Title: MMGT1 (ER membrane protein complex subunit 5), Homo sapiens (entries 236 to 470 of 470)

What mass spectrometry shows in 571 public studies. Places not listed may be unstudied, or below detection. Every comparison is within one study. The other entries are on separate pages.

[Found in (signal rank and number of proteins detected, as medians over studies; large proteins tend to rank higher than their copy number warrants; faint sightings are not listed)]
• NCI-H292 cells — rank 3300 of 6000 (1 study)
• mature monocyte-derived dendritic cells (Homo sapiens with human herpesvirus 1) — rank 2600 of 3800 (1 study)
• coronary artery smooth muscle cells — rank 2600 of 3800 (1 study)
• HEK293 Flp-In cells — rank 3900 of 8400 (1 study)
• LPS141 cells — rank 3500 of 6600 (1 study)
• peripheral blood AML blasts — rank 3200 of 5500 (1 study)
• MDA-MB-468 cells — rank 2700 of 4000 (3 studies, 2200 to 2800)
• LNCaP cells — rank 3500 of 6600 (3 studies, 2700 to 3700)
• colon organoids — rank 3800 of 7500 (1 study)
• neural stem cells — rank 4000 of 8400 (2 studies, 3800 to 4200)
• MIA PaCa-2 cells — rank 3200 of 5200 (7 studies, 2000 to 4100)
• SK-OV-3 cells — rank 3000 of 4900 (2 studies, 2800 to 3300)
• BT-549 cells — rank 3700 of 7200 (2 studies, 2300 to 5200)
• VCaP cells — rank 3700 of 7100 (1 study)
• rectal cancer — rank 2800 of 4000 (1 study)
• endothelial colony forming cells — rank 4000 of 8300 (1 study)
• Huh7 cells (Homo sapiens with MERS coronavirus) — rank 3600 of 6900 (1 study)
• interventricular septum — rank 3200 of 5400 (1 study)
• proximal tubular epithelial cells — rank 3500 of 6400 (1 study)
• U-87 MG cells — rank 3900 of 7900 (2 studies, 3100 to 4800)
• NT2-D1 cells — rank 3100 of 4800 (1 study)
• astrocytes — rank 3300 of 5600 (1 study)
• K562 cells — rank 3700 of 6900 (8 studies, middle half 3400 to 4700)
• WaGa cells (Homo sapiens with Merkel cell polyomavirus) — rank 2900 of 4200 (1 study)
• ovarian tumor — rank 4000 of 8100 (2 studies, 3900 to 4100)
• HLE-B3 cells — rank 3000 of 4600 (1 study)
• Calu-3 cells — rank 3900 of 7400 (2 studies, 3800 to 3900)
• iPSC-derived astrocytes — rank 3500 of 6100 (2 studies, 3200 to 3800)
• high-grade glioma — rank 3100 of 4600 (1 study)
• SK-N-BE(2) cells (Homo sapiens with Human alphaherpesvirus 3) — rank 3400 of 5600 (1 study)
• SUM159PT cells — rank 3400 of 5500 (3 studies, 2400 to 3400)
• stem cell-derived cerebral organoids — rank 3400 of 5600 (1 study)
• mesangial cells — rank 3800 of 6800 (1 study)
• Capan-2 cells — rank 3200 of 4900 (1 study)
• THP-1 cells (Homo sapiens with Semliki Forest virus) — rank 3200 of 4900 (1 study)
• HPNE cells — rank 3200 of 4900 (1 study)
• MRC-5 cells (Homo sapiens with Simian adenovirus Y25 with Severe acute respiratory syndrome coronavirus 2) — rank 3500 of 5900 (1 study)
• thoracic aorta — rank 3800 of 6800 (1 study)
• LS180 cells — rank 4800 of 11000 (1 study)
• HL-60 cells — rank 3400 of 5500 (2 studies, 3400 to 3500)
• dermal fibroblasts — rank 3500 of 5900 (5 studies, 1500 to 4300)
• gastric cancer cell lines — rank 4000 of 7500 (1 study)
• AC16 cells (Homo sapiens with Severe acute respiratory syndrome coronavirus 2) — rank 3100 of 4400 (1 study)
• entorhinal cortex — rank 3200 of 4800 (1 study)
• Merkel cell carcinoma xenograft tumor (Homo sapiens with Mus musculus) — rank 4800 of 11000 (1 study)
• MRC-5 cells — rank 3600 of 5900 (1 study)
• SaOS-2 cells — rank 3900 of 7000 (1 study)
• transplanted colon organoids — rank 3900 of 6700 (1 study)
• embryoid bodies — rank 3200 of 4700 (1 study)
• HFFF-TERT fibroblasts (Homo sapiens with Human betaherpesvirus 5) — rank 4200 of 7800 (1 study)
• MM.1S cells — rank 3700 of 6100 (4 studies, 2300 to 5600)
• lung — rank 3900 of 6700 (2 studies, 1700 to 6000)
• Calu-3 cells (Homo sapiens with Severe acute respiratory syndrome coronavirus 2) — rank 4100 of 7400 (4 studies, 1500 to 4300)
• exocrine pancreas parenchyma — rank 3700 of 5900 (1 study)
• intestinal organoid monolayers (Homo sapiens with microbial community) — rank 3800 of 6300 (1 study)
• OVCAR-8 cells — rank 3900 of 6600 (1 study)
• skin — rank 3500 of 5200 (1 study)
• MCF7 and T47D cells — rank 4100 of 7400 (1 study)
• microglia — rank 4100 of 7200 (1 study)
• MEG-01 cells — rank 4100 of 7300 (2 studies, 3600 to 4600)
• AsPC-1 cells — rank 3500 of 5300 (2 studies, 2700 to 4400)
• 1321N1 cells — rank 5000 of 11000 (1 study)
• SW1463 cells — rank 4500 of 8600 (1 study)
• AML blasts — rank 3500 of 5000 (1 study)
• A2780 cells — rank 3900 of 6300 (2 studies, 2400 to 5300)
• PNT1A cells — rank 3600 of 5300 (1 study)
• U251 cells — rank 3600 of 5400 (3 studies, 2100 to 4400)
• lentoid bodies — rank 4600 of 8700 (1 study)
• urothelial cells (Homo sapiens with BK polyomavirus) — rank 4300 of 7500 (1 study)
• OPM-2 cells — rank 4500 of 8100 (1 study)
• placenta barrier model — rank 4200 of 7000 (1 study)
• pluripotent stem cells — rank 3800 of 5600 (1 study)
• cerebral organoids — rank 4400 of 7700 (2 studies)
• memory T cells — rank 3800 of 5500 (1 study)
• myocardium — rank 4000 of 6000 (1 study)
• NCI-H929 cells — rank 4800 of 8500 (1 study)
• Caco-2 cells (Homo sapiens with Severe acute respiratory syndrome coronavirus 2) — rank 4000 of 5900 (2 studies, 3100 to 4900)
• iPSC-derived neural cells — rank 4700 of 8300 (1 study)
• IMR-90 cells — rank 4500 of 7500 (1 study)
• Caco-2 cells — rank 4000 of 5900 (2 studies, 3100 to 4900)
• NALM-6 cells — rank 4700 of 8100 (1 study)
• A549 cells (Homo sapiens with Simian adenovirus Y25 with Severe acute respiratory syndrome coronavirus 2) — rank 4200 of 6400 (1 study)
• brain microvascular endothelial cells — rank 4300 of 6500 (2 studies, 3600 to 4900)
• renal proximal tubular epithelial cells (Homo sapiens with BK polyomavirus) — rank 4600 of 7500 (1 study)
• LP-1 cells — rank 4800 of 8100 (1 study)
• SW1990 cells — rank 4500 of 7000 (1 study)
• iPSC-derived neurons — rank 4600 of 7300 (2 studies, 3800 to 5400)
• KM12C cells — rank 4500 of 6800 (1 study)
• A673 cells — rank 4400 of 6300 (1 study)
• renal proximal tubular epithelial cells — rank 4800 of 7500 (1 study)
• neural progenitor cells — rank 4800 of 7500 (2 studies, 4500 to 5100)
• CD8+ CAR-T cells — rank 4500 of 6400 (1 study)
• SW620 cells — rank 4600 of 6800 (3 studies, 1100 to 4600)
• urothelial cells — rank 4900 of 7500 (1 study)
• SNU-C5 cells — rank 5000 of 8000 (1 study)
• SNU-C5 cells (Homo sapiens with Escherichia coli) — rank 5400 of 9100 (1 study)
• NCI-H1568 cells — rank 4800 of 7200 (1 study)
• cancer cell lines — rank 4800 of 7300 (1 study)
• valve interstitial cells — rank 4900 of 7600 (1 study)
• KM12SM cells — rank 4700 of 6700 (1 study)
• OCI-Ly1 cells — rank 5100 of 7900 (1 study)
• CD34+ hematopoietic stem/progenitor cells — rank 4800 of 7000 (1 study)
• trophectoderm-like cells — rank 5300 of 8600 (1 study)
• kidney tubular epithelial cells — rank 5500 of 9200 (1 study)
• cholangiocytes — rank 5100 of 7500 (1 study)
• SU.86.86 cells — rank 5300 of 7900 (1 study)
• iPSC-derived neuronal cells — rank 5200 of 7600 (1 study)
• mammary xenograft tumor (Homo sapiens with Mus musculus) — rank 5400 of 8100 (1 study)
• hippocampal graft (Homo sapiens with Mus musculus) — rank 5300 of 7600 (1 study)
• JJN-3 cells — rank 5600 of 8400 (1 study)
• MEL202 R625G-DEG cells — rank 5500 of 7900 (1 study)

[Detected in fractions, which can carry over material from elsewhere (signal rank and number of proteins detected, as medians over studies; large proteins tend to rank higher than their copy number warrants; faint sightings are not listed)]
• K562 cells, mitochondria insoluble fraction — rank 250 of 2700 (1 study)
• MDA-MB-231 cells, nucleus — rank 440 of 4600 (1 study)
• HEK293T cells, mitochondria — rank 420 of 2900 (1 study)
• neuroblastoma xenograft, plasma membrane — rank 600 of 4300 (1 study)
• K562 cells, mitochondria — rank 510 of 3100 (1 study)
• K562 cells, mitochondria soluble fraction — rank 440 of 2200 (1 study)
• lung adenocarcinoma cell lines, membranes — rank 440 of 2200 (1 study)
• HAP1 cells, mitochondria — rank 500 of 2700 (1 study)
• Kelly cells, plasma membrane — rank 550 of 3400 (1 study)
• MRC-5 cells, membranes — rank 530 of 2800 (1 study)
• IMR-5 cells, plasma membrane — rank 710 of 4500 (1 study)
• HEK293 cells, nucleoplasm — rank 740 of 4000 (1 study)
• SHEP21N cells, membranes — rank 670 of 3200 (1 study)
• NCCIT cells, membranes — rank 740 of 3400 (1 study)
• NLF cells, plasma membrane — rank 860 of 4300 (1 study)
• myeloma plasma cells, cell surface — rank 610 of 2000 (1 study)
• P493-6 cells, membranes — rank 710 of 2700 (1 study)
• SK-N-AS cells, plasma membrane — rank 910 of 4400 (1 study)
• U2OS cells, mitochondria-enriched membranes — rank 880 of 3900 (1 study)
• SH-SY5Y cells, plasma membrane — rank 1000 of 4600 (1 study)
• myoblasts, membranes — rank 820 of 3000 (1 study)
• PNT2 cells, membranes — rank 820 of 3000 (1 study)
• fibroblasts, mitochondria-enriched membranes — rank 830 of 3100 (1 study)
• induced pluripotent stem cells, mitochondria-enriched membranes — rank 880 of 3300 (1 study)
• glioblastoma cells, mitochondria-associated membranes — rank 1400 of 7500 (1 study)
• rhabdomyosarcoma cells, membranes — rank 1100 of 4500 (1 study)
• NGP cells, plasma membrane — rank 1300 of 5500 (1 study)
• A549 cells, early endosomes (Homo sapiens with Influenza A virus) — rank 1600 of 7400 (1 study)
• MDA-MB-231 cells, membranes — rank 1300 of 4300 (1 study)

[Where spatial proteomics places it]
• endoplasmic reticulum — Flp-In 293 cells, U2OS cells, liver, HEK293 cells, SGBS adipocytes, A549 cells
• endoplasmic reticulum, including peroxisome — HCC827 cells, NCI-H322 cells, U251 cells

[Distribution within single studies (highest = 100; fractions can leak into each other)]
• HCC1937 cells 100, BT-549 cells 83, SUM185PE cells 65, MDA-MB-468 cells 60, down to HCC1599 cells 52
• Kasumi-10 cells 100, Jurkat cells 79, A3 cells 76, CCRF-CEM cells 69, down to NALL-1 cells 38
• PH5CH hepatocytes 100, SNU-182 cells 87, SNU-387 cells 83, HLF cells 80, down to Huh7 cells 48
• MCF7 cells 100, NCI-H1975 cells 82, LPS141 cells 63, NCI-H2030 cells 61, down to SK-MEL-147 cells 31
• PH5CH cells 100, SNU-182 cells 87, SNU-387 cells 82, HLF cells 80, down to PH5CM-LTb1 cells 48
• fractions of HEK293T cells: REEP5-positive ER membrane vesicles 100, microsomes 3, whole 1
• fractions of HEK293T cells: SEC61b-positive ER membrane vesicles 100, microsomes 4, whole 1

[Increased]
• SARS-CoV-2 infection vs mock — primary human brain astrocytes cultured from healthy cortical tissue — 1.3x (n=3)
• HIV-1 and SARS-CoV-2 co-infection vs mock — primary human brain astrocytes cultured from healthy cortical tissue — 1.4x (n=3)
• EBV infection (2 days) vs uninfected — primary B cells isolated from human peripheral blood and cultured — 1.4x (n=3)
• EBV infection (4 days) vs uninfected — primary B cells isolated from human peripheral blood and cultured — 1.8x (n=3)
• EBV infection (7 days) vs uninfected — primary B cells isolated from human peripheral blood and cultured — 1.9x (n=3)
• EBV infection (14 days) vs uninfected — primary B cells isolated from human peripheral blood and cultured — 2.2x (n=3)
• EBV infection (28 days) vs uninfected — primary B cells isolated from human peripheral blood and cultured — 2.5x (n=3)
• adipogenic differentiation (14 days) vs undifferentiated — human bone marrow-derived mesenchymal stromal cells expanded in culture — 2.2x (n=5)
• triple-negative breast tumor vs matched adjacent non-tumor tissue — surgically resected breast tissue from patients with triple-negative breast cancer — 2.2x (n=9)
• Torin plus ATR inhibitor vs Torin alone — cultured human cells (FamC set) — 1.5x (n=4)
• neoplastic parenchyma vs histologically healthy acinar parenchyma — microdissected parenchymal regions of pancreas from pancreatic ductal adenocarcinoma patients — 2.6x (n=9)
• MG132 vs DMSO in cysteine-free medium — human HEK293T cells — 1.8x (n=4)
• MLN4924 vs DMSO in cysteine-free medium — human HEK293T cells — 1.7x (n=4)
• MARCHF6 knockout vs non-targeting control — human HEK293T cells — 1.3x (n=3)
• HCMV infection (72 h) vs mock, in wild-type cells — human HFF-1 foreskin fibroblasts — 1.6x (n=4)
• HCMV infection (48 h) vs mock, in ZAP knockout cells — human HFF-1 foreskin fibroblasts — 1.5x (n=4)
• HCMV infection (72 h) vs mock, in ZAP knockout cells — human HFF-1 foreskin fibroblasts — 1.5x (n=4)
• Inflachromene (5 days) vs untreated — proliferative early-passage human IMR90 lung fibroblasts — 2.2x (n=3)
• ATG12 knockout vs wild type — day-12 induced neurons derived from human H9 embryonic stem cells — 1.3x (n=3)
• day 4 of differentiation vs day 0 iPSCs — human Ff-I01 iPSCs differentiated into hepatocyte-like cells in 2D culture — 3.2x (n=2)
• day 7 of differentiation vs day 0 iPSCs — human Ff-I01 iPSCs differentiated into hepatocyte-like cells in 2D culture — 4.4x (n=3)
• day 9 of differentiation vs day 0 iPSCs — human Ff-I01 iPSCs differentiated into hepatocyte-like cells in 2D culture — 3.2x (n=3)
• day 11 of differentiation vs day 0 iPSCs — human Ff-I01 iPSCs differentiated into hepatocyte-like cells in 2D culture — 3x (n=3); this study has 3 more such comparisons
• hepatocellular carcinoma tumor vs adjacent non-tumorous liver — immune cell-depleted cell pellets (tumor, hepatocyte and stromal cells) from liver tissue of patients with hepatocellular carcinoma — 1.9x (n=29)
• MALAT1 knockdown vs negative control — human LM3 hepatocellular carcinoma cells — quantified only in MALAT1 knockdown (n=3)
• day 15 of differentiation vs day 0, wild type — human LUHMES cells differentiated towards neurons in culture — 1.7x (n=3)
• cisplatin-resistant vs cisplatin-sensitive — human MDA-MB-231 triple-negative breast cancer cells — 2.4x (n=3)
• PMA (96 h) vs untreated — human MO3.13 oligodendroglial cell line — 1.9x (n=3)
• sotorasib plus JWJ-01-306 vs sotorasib alone (5 days) — human pancreatic ductal adenocarcinoma cells — 1.5x (n=3)
• day 59 duct-like organoids vs day 13 pancreatic progenitors — pancreatic cells differentiated in vitro from human embryonic stem cell line HUES8 — 1.4x (n=3)
• 5 uM brequinar (24 h) vs DMSO — human PaTu-8988T pancreatic cancer cells — 1.4x (n=3)
• rosiglitazone vs DMSO (8 days) — in vitro differentiated human SGBS adipocytes — 1.6x (n=3)
• retinoic acid in 10% FBS for 6 days vs undifferentiated — human SH-SY5Y neuroblastoma cells — 4x (n=3)
• differentiation for 10 days vs undifferentiated, wild type — human SH-SY5Y neuroblastoma cells — 1.9x (n=3)
• DOT1L inhibitor plus EZH2 inhibitor vs DMSO — human SU-DHL-6 diffuse large B cell lymphoma cells — 1.5x (n=4)
• MZ1-resistant vs parental — human SUM159 breast cancer cells — 1.6x (n=4)
• PMA-differentiated M0 macrophages vs undifferentiated THP-1 monocytes — PMA-differentiated human THP-1 macrophages vs human THP-1 cells — 2.5x (n=3)
• prostratin vs untreated — human U1 promonocytic cells latently infected with HIV-1 — 1.3x (n=3)
• DON vs untreated — human U1 promonocytic cells latently infected with HIV-1 — 1.3x (n=3)
• DON plus prostratin vs untreated — human U1 promonocytic cells latently infected with HIV-1 — 1.4x (n=3)

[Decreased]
• 22Rv1 prostate cancer cells vs benign RWPE-1 cells, both in MEM — human 22Rv1 prostate cancer cells vs human RWPE-1 benign prostate epithelial cells — 1.8x (n=3)
• hESC-macrophage engraftment vs no macrophages, day 3 — engineered cardiac microtissues from human embryonic stem cell-derived cardiomyocytes and fibroblasts — 2.5x (n=7)
• Torin vs DMSO — cultured human cells (FamC set) — 1.7x (n=4)
• 14 days of differentiation (PBS) vs undifferentiated — human neural stem cells differentiated in culture for 14 days vs human neural stem cells in culture — 2x (n=3)
• embryoid bodies vs iPSCs — embryoid bodies differentiated from human hi12 iPSCs vs human hi12 induced pluripotent stem cells — 1.4x (n=3)
• day 4 vs day 0 of neuronal differentiation — H9 human embryonic stem cells differentiating into induced neurons by NGN2 induction — 1.6x (n=2)
• day 6 vs day 0 of neuronal differentiation — H9 human embryonic stem cells differentiating into induced neurons by NGN2 induction — 1.4x (n=2)
• FAM134C-GFP rescue vs double knockout without rescue — human H9 embryonic stem cell-derived induced neurons at day 12 of differentiation — 1.3x (n=3)
• pomalidomide (24 h) vs DMSO — human MM.1S multiple myeloma cells — 1.5x (n=2)
• IGF1 supplementation vs none, day 9 of differentiation — primary human myotubes differentiated in culture from skeletal muscle myoblasts in serum-free medium — 1.5x (n=4)
• differentiated vs undifferentiated, wild type — human SH-SY5Y neuroblastoma cells — 1.5x (n=3)
• CPSF6 knockdown vs non-silencing control, both at 32 °C — human U-2 OS osteosarcoma cells — quantified only in control 32 °C (n=4)
• TA shRNA knockdown vs wild type (10 days) — human WaGa Merkel cell carcinoma cells — 1.6x (n=3)

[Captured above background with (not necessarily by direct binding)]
• HA-SARS-CoV-2 NSP6 pull-down vs control pull-down — anti-HA pull-downs from human A549 cells expressing HA-tagged viral proteins — 12x (n=4)
• calnexin-HA pull-down vs untagged-cell pull-down, mock-infected — anti-HA pull-downs of ER-enriched post-mitochondrial fractions from human A549 cells — quantified only in CNX-HA mock (n=6)
• TurboID-KCNK3 pull-down vs YFP or empty-vector control — streptavidin pull-downs of biotinylated proteins from human cells expressing TurboID constructs — quantified only in TurboID-KCNK3 (n=4)
• TXNDC15-GFP pull-down vs control IP — GFP pull-downs from human cultured epithelial cells — 120x (n=2)
• CD47 pull-down vs control vector — anti-HA pull-downs from human glioblastoma cells — 2.9x (n=3)
• TurboID-CFTR WT pull-down vs non-transfected cells — streptavidin pull-downs of biotinylated proteins from human HEK293 cells — quantified only in TurboID-CFTR WT (n=4)
• GPER1-APEX2 proximity labelling vs APEX2-NES control — streptavidin pull-downs of biotinylated proteins from human HEK293T cells transiently expressing APEX2 fusion proteins — 4.1x (n=3)
• GPER1-APEX2 with estradiol vs APEX2-NES control — streptavidin pull-downs of biotinylated proteins from human HEK293T cells transiently expressing APEX2 fusion proteins — 4.7x (n=3)
• Af1521 beads vs empty beads, with wild-type PARP14 expressed — Af1521 macrodomain pull-downs from human HEK293T cells expressing YFP-PARP14 vs empty control-bead pull-downs from human HEK293T cells expressing YFP-PARP14 — 2.3x (n=5, technical repeats)
• Af1521 beads vs empty beads, with macrodomain 1 mutant PARP14 expressed — Af1521 macrodomain pull-downs from human HEK293T cells expressing YFP-PARP14 vs empty control-bead pull-downs from human HEK293T cells expressing YFP-PARP14 — 2.5x (n=5, technical repeats)
• EMC1-myc (Bpa variants) pull-down vs empty vector control — anti-myc pull-downs from human HEK293T cells — quantified only in EMC1-myc Bpa (n=4)
• TurboID-TMEM120A vs TurboID-NES — streptavidin pull-downs from ER membrane fractions of human HEK293T cells treated with oleic acid — quantified only in TMEM120A (n=3)
• POU5F1B-HA pull-down vs GFP control — anti-HA pull-downs from human HT29 colorectal cancer cells with doxycycline-induced transgene — quantified only in HT29 POU5F1B (n=3)
• 673A-Ald probe pull-down vs DMSO no-probe control — streptavidin pull-downs from human cells with doxycycline-induced NRAS Q61R expression after 14 days of senescence induction — quantified only in 673A-Ald probe (n=4)
• OP-1 probe (10 µM) vs null probe (20 µM) — biotin-azide Neutravidin pull-downs of photo-crosslinked probe-labelled proteins from human SJSA-1 cells — quantified only in OP-1 probe (n=4)
• NS2A BioID vs negative control — BioID proximity-labelled proteins from human T-REx HEK293 cells — quantified only in NS2A (n=3)
• NS2B BioID vs negative control — BioID proximity-labelled proteins from human T-REx HEK293 cells — quantified only in NS2B (n=4)
• NS4A BioID vs negative control — BioID proximity-labelled proteins from human T-REx HEK293 cells — quantified only in NS4A (n=4)
• NS4B BioID vs negative control — BioID proximity-labelled proteins from human T-REx HEK293 cells — quantified only in NS4B (n=4)

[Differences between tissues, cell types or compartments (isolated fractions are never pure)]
• late vs early endosomes, infected without amphotericin B — Homo sapiens A549 cells — 2x lower (n=3)
• membrane/organelle fraction vs cytosol, resting cells — Homo sapiens CD4+ T cells — 4.9x higher (n=3)
• nuclear fraction vs cytoplasmic fraction — Homo sapiens HEK293F cells — 2x higher (n=4)
• HepG2 cells vs PH5CH hepatocytes — Homo sapiens — 1.7x lower (n=3)
• hiPS cells vs HEK293 cells, both carrying inducible KRAB-dCas9 — Homo sapiens — 18x higher (n=3)
• PC3 vs 22RV1 cells, both vehicle controls in full medium — Homo sapiens — 1.6x lower (n=2)
• RKO cells vs iPSCs — Homo sapiens — 3.3x higher (n=3)
• type II vs type I fibers, before training — Homo sapiens skeletal muscle — 2.4x higher (n=12)
• fibroblast-like synoviocytes vs mesenchymal stromal cells — Homo sapiens — 2.7x lower (n=5)

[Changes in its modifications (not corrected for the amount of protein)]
• K77 ubiquitination (GlyGly-Lys) (Q8N4V1): SARS-CoV-2 infection (24 h) vs mock — human A549-ACE2 cells — 2.5x higher (n=4)
• S110 phosphorylation (Q8N4V1): 10% serum (10 min) vs untreated — human ML-1 cells — 11x lower (n=4)
• S120 phosphorylation (Q8N4V1): 10% serum (10 min) vs untreated — human HepG2 cells — 39x lower (n=4)
• S120 phosphorylation (Q8N4V1): DYRK1B-SFB overexpression (doxycycline, 36 h) vs DYRK1B control line — human RPE1 epithelial cells — 3.2x higher (n=2)
• S128 phosphorylation (Q8N4V1): 30 min anti-IgM stimulation vs unstimulated, both with DMSO solvent — human BL-2 Burkitt lymphoma cells — 1.3x higher (n=2)